TCDM_01307 Asparagine synthetase a, Trypanosoma cruzi

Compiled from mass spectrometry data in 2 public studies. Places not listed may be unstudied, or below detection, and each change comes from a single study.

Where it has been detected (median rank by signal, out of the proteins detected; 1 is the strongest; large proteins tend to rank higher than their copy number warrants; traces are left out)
* cultured cells (Trypanosoma cruzi with Rattus norvegicus) [rank 110 of 3100 (1 study)]
* cultured cells [rank 560 of 3400 (2 studies, 420 to 700)]

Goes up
* Trypanosoma cruzi Sylvio X10 metacyclic trypomastigotes purified from culture vs Trypanosoma cruzi Sylvio X10 epimastigotes from axenic culture; metacyclic trypomastigotes vs epimastigotes: 1.7× (n=4)
* Trypanosoma cruzi Sylvio X10 amastigotes purified from infected H9-C2 cardiomyocyte cultures vs Trypanosoma cruzi Sylvio X10 epimastigotes from axenic culture; amastigotes vs epimastigotes: 4.6× (n=4)
* Trypanosoma cruzi Sylvio X10 cell culture-derived trypomastigotes from infected H9-C2 cardiomyocyte cultures vs Trypanosoma cruzi Sylvio X10 epimastigotes from axenic culture; cell-derived trypomastigotes vs epimastigotes: 3.7× (n=4)